## Protein bicaudal D homolog 1 (BICD1) in Homo sapiens

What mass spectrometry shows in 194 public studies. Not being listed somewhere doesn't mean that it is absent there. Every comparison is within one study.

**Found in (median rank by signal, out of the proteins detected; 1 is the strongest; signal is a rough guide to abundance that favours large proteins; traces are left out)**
- decidua: rank 320 of 1900 (1 study)
- urinary bladder: rank 410 of 1600 (1 study)
- chorionic villi: rank 570 of 1500 (1 study)
- colon cancer cells: rank 1200 of 6100 (1 study)
- colon submucosa/wall: rank 900 of 3000 (1 study)
- OV231 cells: rank 1500 of 7200 (1 study)
- naive pluripotent stem cells: rank 1500 of 4300 (1 study)
- BT40 cells: rank 1600 of 4600 (1 study)
- renal proximal tubular epithelial cells (Homo sapiens with BK polyomavirus): rank 2000 of 7500 (1 study)
- midbrain organoids: rank 1900 of 6300 (1 study)
- renal proximal tubular epithelial cells: rank 2100 of 7500 (1 study)
- fibroblasts (Homo sapiens with Murine respirovirus): rank 2100 of 7300 (1 study)
- testis: rank 1100 of 2000 (1 study)
- anterior lens capsule: rank 2000 of 5500 (1 study)
- KCNR cells: rank 2600 of 8700 (1 study)
- iPSC-derived neural cells: rank 2600 of 8300 (1 study)
- induced neurons: rank 2500 of 7600 (3 studies, 530 to 4000)
- mesenchymal stem cells: rank 2200 of 6300 (1 study)
- OE33 cells: rank 1800 of 3700 (1 study)
- heart left ventricle: rank 1500 of 2500 (1 study)
- OV81.2 cells: rank 2500 of 7200 (1 study)
- ARPE-19 cells: rank 2700 of 8300 (1 study)
- THP-1 macrophages (Homo sapiens with Vaccinia virus): rank 2600 of 7200 (1 study)
- foreskin fibroblasts: rank 2200 of 5100 (2 studies, 420 to 4000)
- D283 Med cells: rank 3300 of 9600 (1 study)
- urothelial cells (Homo sapiens with BK polyomavirus): rank 3000 of 7500 (1 study)
- Jurkat cells: rank 2800 of 6400 (10 studies, middle half 2000 to 4200)
- urothelial cells: rank 3000 of 7500 (1 study)
- PEO1 cells: rank 2800 of 6300 (1 study)
- OVCAR-3 cells: rank 3400 of 8700 (2 studies, 1700 to 5000)
- germinal vesicle oocytes: rank 2800 of 6000 (1 study)
- BT-549 cells: rank 3200 of 7500 (1 study)
- SK-OV-3 cells: rank 2300 of 3900 (1 study)
- T-ALL cells: rank 2600 of 4800 (2 studies, 1100 to 4100)
- ERα-CALUX cells: rank 2700 of 4700 (1 study)
- IMR-32 cells: rank 2200 of 3200 (1 study)
- HaCaT cells (Homo sapiens with Human alphaherpesvirus 1): rank 3000 of 5800 (1 study)
- KBM-7 cells: rank 3400 of 7500 (1 study)
- embryoid bodies: rank 3400 of 7200 (1 study)
- 2-cell embryo: rank 3100 of 6100 (1 study)
- A-498 cells: rank 3400 of 7400 (1 study)
- Mast97 cells: rank 3700 of 8700 (1 study)
- BE(2)-C cells: rank 3400 of 7400 (1 study)
- iPSC-derived astrocytes: rank 3200 of 6100 (2 studies, 2700 to 3700)
- MAST109 cells: rank 3800 of 8700 (1 study)
- cholangiocytes: rank 3600 of 7500 (1 study)
- NT2-D1 cells: rank 2900 of 4800 (1 study)
- U251 cells: rank 3400 of 6500 (2 studies, 3200 to 3600)
- Hs 578T cells: rank 3200 of 5500 (1 study)
- GSC456 glioblastoma stem cells: rank 3600 of 7000 (1 study)
- iPSC-derived cardiomyocytes: rank 4000 of 8600 (2 studies, 2700 to 5400)
- SH-SY5Y cells: rank 3900 of 8100 (8 studies, middle half 3600 to 4600)
- iPSC-derived cortical neurons: rank 3000 of 4600 (1 study)
- MDA-MB-231 cells: rank 3500 of 6400 (3 studies, 3300 to 4200)
- RCC4 cells: rank 3500 of 6300 (1 study)
- differentiated neural progenitor cells: rank 3400 of 5900 (1 study)
- MIA PaCa-2 cells: rank 4100 of 8600 (1 study)
- hTERT RPE-1 cells: rank 3900 of 7800 (2 studies, 3500 to 4300)
- kidney tubular epithelial cells: rank 4300 of 9200 (1 study)
- AsPC-1 cells: rank 3700 of 6700 (1 study)
- NCI-H929 cells: rank 4100 of 8500 (1 study)
- dental pulp stem cells: rank 3000 of 4400 (1 study)
- iPSC-derived neuronal cells: rank 4000 of 7600 (1 study)
- embryonic stem cells: rank 4400 of 9300 (2 studies, 4100 to 4700)
- HFFF-TERT fibroblasts (Homo sapiens with human cytomegalovirus): rank 3500 of 5800 (1 study)
- HAP1 cells: rank 3900 of 7400 (6 studies, 3300 to 5200)
- BLM cells: rank 4100 of 7700 (1 study)
- LNCaP cells: rank 3700 of 6300 (1 study)
- cerebral organoids: rank 4000 of 7300 (2 studies, 2800 to 5200)
- OCI-Ly1 cells: rank 4200 of 7900 (1 study)
- PSN1 cells: rank 4500 of 8900 (1 study)
- 1321N1 cells: rank 4900 of 11000 (1 study)
- HFFF-TERT fibroblasts (Homo sapiens with Human betaherpesvirus 5): rank 4200 of 7800 (1 study)
- K029A cells: rank 3900 of 6600 (1 study)
- NCI-H2030 cells: rank 3800 of 6500 (2 studies, 2600 to 5100)
- MD55A3 cells: rank 4200 of 7700 (1 study)
- iPSC-derived neurons: rank 3900 of 6600 (3 studies, 2300 to 4200)
- GAMG cells: rank 4000 of 7000 (2 studies, 3500 to 4600)
- U2OS cells: rank 4200 of 7500 (6 studies, 2600 to 6100)
- PANC-1 cells: rank 4500 of 8200 (2 studies, 4300 to 4700)
- stem cell-derived cerebral organoids: rank 3700 of 5600 (1 study)
- trophectoderm-like cells: rank 4600 of 8600 (1 study)
- A549 cells: rank 4500 of 8000 (6 studies, 3100 to 5400)
- A2780 cells: rank 4300 of 7300 (1 study)
- induced pluripotent stem cells: rank 4600 of 8000 (6 studies, 2600 to 5400)
- A375 cells: rank 4600 of 8100 (3 studies, 4600 to 5100)
- iPSC-derived astrocytes (Homo sapiens with JC polyomavirus): rank 4500 of 7600 (1 study)
- HEK293T cells: rank 4500 of 7300 (6 studies, 2000 to 6500)
- EA.hy926 cells: rank 4600 of 7900 (2 studies, 4400 to 4900)
- JJN-3 cells: rank 4800 of 8400 (1 study)
- lymphoma cell lines: rank 5000 of 9100 (1 study)
- HT-1080 cells: rank 4900 of 8900 (1 study)
- HT-29 cells: rank 5000 of 9100 (3 studies, 4500 to 6300)
- LM2 cells: rank 4400 of 7100 (1 study)
- BJ-5ta cells: rank 4300 of 6400 (1 study)
- glioblastoma cells: rank 5000 of 8700 (2 studies, 3300 to 6600)
- HUVEC-CS cells: rank 4100 of 5900 (1 study)
- HaCaT cells: rank 4900 of 8400 (3 studies, 2900 to 5500)
- COR-L24 cells: rank 5000 of 8500 (1 study)
- Huh7 cells: rank 5700 of 11000 (1 study)
- HEK293 cells: rank 5100 of 8700 (7 studies, 3900 to 6800)
- dermal microvascular endothelial cells: rank 4400 of 6500 (1 study)
- colorectal tumor: rank 5500 of 10000 (1 study)
- SK-MEL-147 cells: rank 4900 of 8000 (1 study)
- HCT116 cells: rank 5100 of 8300 (5 studies, 2800 to 5900)
- iPSC-derived dopaminergic neurons: rank 5200 of 8800 (1 study)
- VCaP cells: rank 4700 of 7100 (1 study)
- iPSC-derived retinal pigment epithelium: rank 5000 of 7600 (1 study)
- head and neck squamous cell carcinoma tumor: rank 5600 of 9200 (1 study)
- ovarian tumor: rank 5000 of 7300 (3 studies, 4000 to 5200)
- SK-MEL-28 cells: rank 6100 of 11000 (1 study)
- RC-K8 cells: rank 5200 of 7800 (1 study)
- SK-N-BE(2) cells: rank 5100 of 7600 (1 study)
- 1BR3-hTERT cells: rank 5000 of 7400 (1 study)
- prostate cancer organoids: rank 5000 of 7100 (1 study)
- SEM cells: rank 5300 of 8100 (1 study)
- melanoma: rank 5000 of 7300 (1 study)
- KYSE-270 cells: rank 5400 of 8300 (1 study)
- NCI-H1975 cells: rank 5300 of 7900 (1 study)
- LPS141 cells: rank 5400 of 8200 (1 study)
- iPSC-derived macrophages: rank 5700 of 9100 (1 study)
- Flp-In T-REx 293 cells: rank 5500 of 8300 (1 study)
- prefrontal cortex: rank 5600 of 8500 (1 study)
- liver endothelial cells: rank 5800 of 8400 (1 study)
- SNU-C5 cells (Homo sapiens with Escherichia coli): rank 6100 of 9100 (1 study)
- LS180 cells: rank 6700 of 11000 (1 study)
- MDA-MB-468 cells: rank 7400 of 11000 (1 study)

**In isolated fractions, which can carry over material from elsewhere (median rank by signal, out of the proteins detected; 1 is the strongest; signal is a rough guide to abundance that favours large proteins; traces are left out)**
- NCI-H358 tumoroids, extracellular matrix extract: rank 580 of 2500 (1 study)

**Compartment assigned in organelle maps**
- cytosol, including cytoskeleton (UniProt gives Golgi): HCC827 cells, MCF7 cells, NCI-H322 cells

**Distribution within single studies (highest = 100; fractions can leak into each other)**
- kidney cancer cell lines 100, central nervous system cancer cell lines 78, pleura cancer cell lines 70, thyroid cancer cells 66, down to haematopoietic and lymphoid cancer cell lines 36
- HCC1937 cells 100, BT-549 cells 96, HCC1954 cells 75, HCC1569 cells 64, down to SK-BR-3 cells 32
- HCC38 cells 100, CAL-51 cells 97, BT-20 cells 91, SUM149PT cells 81, down to T47D cells 49
- BT-549 cells 100, MDA-MB-468 cells 88, HCC1937 cells 86, MDA-MB-231 cells 77, down to HCC2157 cells 52
- induced pluripotent stem cells 100, embryoid bodies 68, foreskin fibroblasts 56
- induced pluripotent stem cells 100, HT-29 cells 40, RKO cells 23
- G-361 cells 100, RPMI-7951 cells 68, SK-MEL-3 cells 47, A375 cells 45, down to SK-MEL-1 cells 31
- KARPAS-45 cells 100, Jurkat cells 87, A3 cells 85, HPB-ALL cells 79, down to TANOUE cells 34

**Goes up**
- A922500 (DGAT1 inhibitor, 72 h) vs untreated — human A375 melanoma cells — 1.5x (n=3)
- EBV infection (2 days) vs uninfected — primary B cells isolated from human peripheral blood and cultured — 1.6x (n=3)
- covalent PIN1 inhibitor CL41 vs DMSO — cultured human cells — 1.4x (n=2)
- covalent PIN1 inhibitor CL71 vs DMSO — cultured human cells — 1.4x (n=2)
- auxin-induced UPF1 depletion (24 h) vs DMSO — human HCT116 cells with auxin-inducible degron-tagged UPF1 — 1.7x (n=4)
- Torin2 (24 h) vs DMSO — human HMC3 microglial cells — 2x (n=3)
- Ngn2-induced neurons (18 days) vs hiPSCs — human hiPSC-derived Ngn2-induced neurons vs human hiPSCs — 4.9x (n=2)
- day 8 vs day 0 of neuronal differentiation — H9 human embryonic stem cells differentiating into induced neurons by NGN2 induction — 2x (n=2)
- day 10 vs day 0 of neuronal differentiation — H9 human embryonic stem cells differentiating into induced neurons by NGN2 induction — 2.7x (n=2)
- day 12 vs day 0 of neuronal differentiation — H9 human embryonic stem cells differentiating into induced neurons by NGN2 induction — 3.5x (n=2)
- day 7 of neuronal induction vs undifferentiated iPSCs — human iPSC-derived cells carrying doxycycline-inducible NGN2, cultured feeder-free — 2.3x (n=3)
- day 14 of neuronal induction vs undifferentiated iPSCs — human iPSC-derived cells carrying doxycycline-inducible NGN2, cultured feeder-free — 2.3x (n=3)
- iPSC 201B7 vs parental dermal fibroblasts — human induced pluripotent stem cells 201B7 vs human dermal fibroblasts HDF1388 in culture — 2.2x (n=3)
- day 3 of neuronal differentiation vs undifferentiated iPSCs — human KOLF2.1J iPSCs differentiated into neurons in culture — 1.8x (n=5)
- day 7 of neuronal differentiation vs undifferentiated iPSCs — human KOLF2.1J iPSCs differentiated into neurons in culture — 4.8x (n=5)
- day 10 of neuronal differentiation vs undifferentiated iPSCs — human KOLF2.1J iPSCs differentiated into neurons in culture — 2.4x (n=5)
- day 21 of neuronal differentiation vs undifferentiated iPSCs — human KOLF2.1J iPSCs differentiated into neurons in culture — 1.8x (n=5)
- day 28 of neuronal differentiation vs undifferentiated iPSCs — human KOLF2.1J iPSCs differentiated into neurons in culture — 1.9x (n=5)
- day 3 vs day 0 of doxycycline-induced NGN3 differentiation — human NGN3-inducible iPSC-derived neurons (NGN3m line) differentiated in culture — 1.6x (n=3)
- day 5 vs day 0 of doxycycline-induced NGN3 differentiation — human NGN3-inducible iPSC-derived neurons (NGN3m line) differentiated in culture — 6.6x (n=3)
- day 5 vs day 3 of doxycycline-induced NGN3 differentiation — human NGN3-inducible iPSC-derived neurons (NGN3m line) differentiated in culture — 4x (n=3)
- erdafitinib-resistant vs parental — human JMSU1 bladder cancer cells — 1.7x (n=3)
- ATP6V1E1 knockdown vs non-targeting control — lysosomes isolated by Lyso-IP from human K562 CRISPRi cells (total lysosomal extract) — 2.1x (n=3)
- differentiation day 3 (72 h) vs proliferating myoblasts (day -1) — immortalized human KM155C25 skeletal muscle satellite cells — 1.8x (n=3)
- differentiation day 4 (96 h) vs proliferating myoblasts (day -1) — immortalized human KM155C25 skeletal muscle satellite cells — 2.1x (n=3)
- differentiated vs undifferentiated, wild type — human SH-SY5Y neuroblastoma cells — 1.7x (n=3)
- retinoic acid in 10% FBS for 6 days vs undifferentiated — human SH-SY5Y neuroblastoma cells — 1.7x (n=3)
- retinoic acid then retinoic acid plus TPA in 10% FBS for 6 days vs undifferentiated — human SH-SY5Y neuroblastoma cells — 3.2x (n=3)
- retinoic acid then retinoic acid plus TPA in 3% FBS for 6 days vs undifferentiated — human SH-SY5Y neuroblastoma cells — 2.8x (n=3)
- 10 µM L41 (72 h) vs untreated — human U251 glioblastoma cells — 1.5x (n=3)

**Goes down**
- CR-1-31-B (10 nM, 36 h) vs DMSO — human A375 melanoma cells — 1.6x (n=4)
- BRAF-inhibitor-resistant A375R vs parental A375, both DMSO-treated — BRAF-inhibitor-resistant human A375R melanoma cells selected with PLX4032 vs human A375 melanoma cells — 1.5x (n=4)
- embryoid bodies vs iPSCs — embryoid bodies differentiated from human hi12 iPSCs vs human hi12 induced pluripotent stem cells — 1.5x (n=3)
- hypoxia (1% O2, 1 week) vs normoxia (21% O2) — human HEK293 wild-type cells — quantified only in Normoxia (n=3)
- day 2 vs day 0 of neuronal differentiation — H9 human embryonic stem cells differentiating into induced neurons by NGN2 induction — 1.4x (n=2)
- day 4 vs day 0 of neuronal differentiation — H9 human embryonic stem cells differentiating into induced neurons by NGN2 induction — 1.5x (n=2)
- TNFα and IL-1β stimulation (14 days) vs unstimulated — small extracellular vesicles from the supernatant of human iPSC-derived astrocytes — 3.5x (n=5)
- day 17 of differentiation vs day 0 — human induced pluripotent stem cells differentiated into keratinocytes in culture — 2.5x (n=5)
- day 7 of differentiation vs day 0 iPSCs — human Ff-I01 iPSCs differentiated into hepatocyte-like cells in 2D culture — 1.7x (n=3)
- day 9 of differentiation vs day 0 iPSCs — human Ff-I01 iPSCs differentiated into hepatocyte-like cells in 2D culture — 1.5x (n=3)
- day 11 of differentiation vs day 0 iPSCs — human Ff-I01 iPSCs differentiated into hepatocyte-like cells in 2D culture — 2.2x (n=3)
- day 13 of differentiation vs day 0 iPSCs — human Ff-I01 iPSCs differentiated into hepatocyte-like cells in 2D culture — 2.7x (n=3); this study has 2 more such comparisons
- palbociclib (7 days) vs DMSO, in serum-containing medium — human MDA-MB-231 breast cancer cells — 1.3x (n=2)
- WEHI-092 (6 h) vs DMSO — human MDA-MB-231 breast cancer cells — 1.7x (n=5)
- 500 nM brequinar (7 days) vs DMSO — human PaTu-8902 pancreatic cancer cells — 1.4x (n=3)
- 5 uM brequinar (24 h) vs DMSO — human PaTu-8988T pancreatic cancer cells — 1.4x (n=3)
- JNJ-64619178 plus indisulam (96 h) vs DMSO — human PSN1 pancreatic cancer cells — 1.9x (n=8)
- day 3 vs day 0 of neuronal induction, 2D culture — human ReNcell neural stem cells differentiated into neurons — 1.4x (n=2)
- day 3 vs day 0 of neuronal induction, 3D culture — human ReNcell neural stem cells differentiated into neurons — 1.8x (n=2)
- day 8 vs day 0 of neuronal induction, 3D culture — human ReNcell neural stem cells differentiated into neurons — 1.7x (n=2)
- day 18 vs day 0 of neuronal induction, 3D culture — human ReNcell neural stem cells differentiated into neurons — 1.7x (n=2)
- 4 days vs 0 min of differentiation — human pluripotent stem cells differentiating into cerebral organoids — 1.5x (n=4)
- hypoxia vs normoxia, both at pH 6.4 — human SW1222 colorectal cancer cells — 2.1x (n=3)
- MVA infection (12 h) vs mock-infected (12 h) — PMA-differentiated human THP-1 macrophages — 1.3x (n=2)
- temozolomide for 6 days vs untreated — human U251 glioblastoma cells under continuous temozolomide treatment — 1.6x (n=5)
- aging vs control — human WI-38 fibroblast cells — 2x

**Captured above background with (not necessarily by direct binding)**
- RAF1 catalytic domain-TurboID vs GFP-TurboID, both in full medium — streptavidin pull-downs of biotinylated proteins from human cells with doxycycline-inducible TurboID fusions — 2.5x (n=3)
- PLK1-3HA pull-down vs control pull-down — anti-HA pull-downs from human cultured cells arrested in mitosis with nocodazole and treated with BI-2536 — 7.1x (n=6)
- TurboID-TMEM192 vs cytosolic TurboID-NES, both after starvation and replenishment — streptavidin pull-downs of biotinylated proteins from human Flp-In T-REx 293 cells expressing TurboID fusions — 10x (n=3)
- Kv1.3-TurboID fusion pull-down vs non-TurboID control pull-down — streptavidin pull-downs of biotinylated proteins from human Jurkat T cells — quantified only in Kv1.3-TurboID (n=3)
- IFNAR1-TurboID vs Lyn11-GFP-TurboID, both with IFN-α2 for 20 min — streptavidin pull-downs of biotinylated proteins from human MRC-5/hTERT lung fibroblasts expressing TurboID fusions — quantified only in IFNAR1 20 min (n=3)
- IFNAR1-TurboID vs Lyn11-GFP-TurboID, both with IFN-α2 for 60 min — streptavidin pull-downs of biotinylated proteins from human MRC-5/hTERT lung fibroblasts expressing TurboID fusions — quantified only in IFNAR1 60 min (n=3)

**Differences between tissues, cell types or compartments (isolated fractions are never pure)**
- late vs early endosomes, infected without amphotericin B — Homo sapiens A549 cells — 1.6x higher (n=3)
- embryonic stem cells vs foreskin fibroblasts — Homo sapiens — quantified only in Fibroblasts (n=3)
- fibroblasts vs iPSCs — Homo sapiens — 1.8x lower (n=3)
- immortalized HCMEC/D3 cells vs primary HBMVEC — Homo sapiens — 1.6x lower (n=3)
- HT-29 cells vs iPSCs — Homo sapiens — 2.4x lower (n=3)
- neurites vs somata, wild-type ZNF804A — Homo sapiens iPSC-derived cortical neurons — 2.3x higher (n=5)
- RKO cells vs iPSCs — Homo sapiens — 4.3x lower (n=3)

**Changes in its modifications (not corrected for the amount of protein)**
- S548 phosphorylation (Q96G01): 10% serum (10 min) vs untreated — human cardiac myocytes (HCM) in culture — 1.7x higher (n=4)
- S570 phosphorylation (Q96G01): 30 min anti-IgM stimulation vs unstimulated, both with DMSO solvent — human BL-2 Burkitt lymphoma cells — 2x higher (n=2)
- S570 phosphorylation (Q96G01): 10% serum (10 min) vs untreated — human HaCaT cells — 7.5x lower (n=4)
- S570 phosphorylation (Q96G01): 18 nM carfilzomib (24 h) vs DMSO — human MM.1S multiple myeloma cells — 14x higher (n=3)
- S570 phosphorylation (Q96G01): USP7 inhibitor (4 h) vs untreated — human retinal pigment epithelial cells — 1.5x higher (n=2)
- S570 phosphorylation (Q96G01): okadaic acid vs untreated — human retinal pigment epithelial cells — 1.3x higher (n=3)
- S570 phosphorylation (Q96G01): DYRK1B-SFB overexpression (doxycycline, 36 h) vs DYRK1B control line — human RPE1 epithelial cells — 1.8x higher (n=2)
- S570 phosphorylation (Q96G01): 4 days vs 0 min of differentiation — human pluripotent stem cells differentiating into cerebral organoids — 1.8x lower (n=4)
- S570 phosphorylation (Q96G01): 8 days vs 0 min of differentiation — human pluripotent stem cells differentiating into cerebral organoids — 1.3x lower (n=4)
- S593 phosphorylation (Q96G01): 30 min anti-IgM stimulation vs unstimulated, both with DMSO solvent — human BL-2 Burkitt lymphoma cells — 1.3x lower (n=2)
- S593 phosphorylation (Q96G01): MRTX1257 (24 h) vs DMSO — human MIA PaCa-2 pancreatic cancer cells — 2.4x lower (n=4)
- S593 phosphorylation (Q96G01): copanlisib (24 h) vs vehicle control (24 h) — human pancreatic ductal adenocarcinoma cells — 2.5x lower (n=3)
- S593 phosphorylation (Q96G01): 1 day vs 0 min of differentiation — human pluripotent stem cells differentiating into cerebral organoids — 1.6x lower (n=4)
- S593 phosphorylation (Q96G01): 4 days vs 0 min of differentiation — human pluripotent stem cells differentiating into cerebral organoids — 3.1x lower (n=4)
- S593 phosphorylation (Q96G01): 8 days vs 0 min of differentiation — human pluripotent stem cells differentiating into cerebral organoids — 1.9x lower (n=4)
- S610 phosphorylation (Q96G01): 4 days vs 0 min of differentiation — human pluripotent stem cells differentiating into cerebral organoids — 1.6x lower (n=4)